LPU83_pLPU83d_1825 – ABC-type sugar transport system, periplasmic component, Rhizobium favelukesii

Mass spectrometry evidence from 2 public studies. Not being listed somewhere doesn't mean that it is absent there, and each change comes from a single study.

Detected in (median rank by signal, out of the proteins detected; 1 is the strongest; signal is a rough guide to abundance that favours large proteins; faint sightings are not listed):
- cultured cells	rank 110 of 3300 (1 study)

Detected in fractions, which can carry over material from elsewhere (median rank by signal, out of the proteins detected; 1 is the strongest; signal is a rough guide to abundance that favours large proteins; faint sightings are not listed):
- cultured cells, culture medium	rank 45 of 1000 (1 study)
- cultured cells, cytosol	rank 170 of 1800 (1 study)